**Compounds identified in human stool swab extracts by untargeted LC-MS/MS**

Human fecal material collected on swabs during a feeding study was extracted in 90% ethanol and profiled by reversed-phase liquid chromatography with tandem mass spectrometry in positive ion mode. Compounds were named by matching their fragment spectra against reference libraries. Stool metabolites come from the diet, the host and the gut microbiota.

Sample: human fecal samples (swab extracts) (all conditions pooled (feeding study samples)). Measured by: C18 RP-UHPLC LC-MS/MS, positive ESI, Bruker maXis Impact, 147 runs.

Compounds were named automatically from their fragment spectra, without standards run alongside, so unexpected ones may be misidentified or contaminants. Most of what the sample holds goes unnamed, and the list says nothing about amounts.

Tryptophan: identified in 112 of 147 runs; Tyrosine: identified in 101 of 147 runs; Tetrahydroharman-3-carboxylic acid: identified in 30 of 147 runs; Riboflavin: identified in 29 of 147 runs; Lithocholic acid: identified in 19 of 147 runs; Oxindole-3-acetic acid: identified in 13 of 147 runs; Phenylacetylglutamine: identified in 13 of 147 runs; Valylproline: identified in 12 of 147 runs; N,N'-Diacetylcadaverine: identified in 11 of 147 runs; 3a-7,12-Diketo-cholanic acid: identified in 10 of 147 runs; Tyrosyl-proline: identified in 9 of 147 runs; Pantothenic acid: identified in 8 of 147 runs.

Several identifications reflect gut bacterial metabolism: lithocholic acid and a diketo cholanic acid are secondary bile acids that microbes make from host bile acids. Phenylacetylglutamine is made in the liver from phenylacetate, which gut bacteria produce from phenylalanine. Tetrahydroharman-3-carboxylic acid is probably dietary in origin, and all names are spectral-library matches rather than confirmed by standards.